## LacCer 18:1;O2/22:0

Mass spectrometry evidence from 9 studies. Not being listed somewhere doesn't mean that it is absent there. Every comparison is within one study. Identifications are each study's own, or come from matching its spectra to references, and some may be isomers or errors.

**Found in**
  liver (Mus musculus)  3 studies
  blood plasma (Homo sapiens)  2 studies
  blood plasma (Canis lupus familiaris)  1 study
  dermal fibroblasts (Homo sapiens)  1 study
  liver tumor (Mus musculus)  1 study
  cortical neurons (Mus musculus)  1 study
  choroid/RPE (Mus musculus)  1 study
  blood plasma (Mus musculus)  1 study

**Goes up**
  high fat diet vs low fat diet, both with vehicle [liver of adult male C57BL/6J mice]: 1.6x (n=10)